Rhodotorula toruloides RHTO_05174, Tricalbin [M7WFP5]

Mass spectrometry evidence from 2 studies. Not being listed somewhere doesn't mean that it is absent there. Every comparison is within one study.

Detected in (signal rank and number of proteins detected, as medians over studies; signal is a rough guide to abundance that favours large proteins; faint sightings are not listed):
- cultured cells	rank 1500 of 3000 (2 studies, 1100 to 1800)

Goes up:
- Rhodotorula toruloides cells grown on xylose in batch bioreactors; 120 h stationary phase vs 48 h exponential phase: 2.5× (n=3)
- Rhodotorula toruloides cells grown on xylose in batch bioreactors; 168 h late stationary phase vs 48 h exponential phase: 3.1× (n=3)